# BP2506 DNA repair protein RecN in Bordetella pertussis [Q7VVX5]

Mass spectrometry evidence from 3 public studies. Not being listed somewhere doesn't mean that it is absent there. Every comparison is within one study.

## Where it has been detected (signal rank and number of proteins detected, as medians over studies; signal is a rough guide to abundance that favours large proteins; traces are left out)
* cultured cells  rank 870 of 1900 (2 studies, 800 to 940)

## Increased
* Bordetella pertussis Tohama I cultured in Steiner-Scholte medium; hfq deletion vs wild type, both in iron-replete medium: 3.3-fold (n=4)
* Bordetella pertussis Tohama I cultured in Steiner-Scholte medium; iron-depleted vs iron-replete medium, wild type: 2.8-fold (n=4)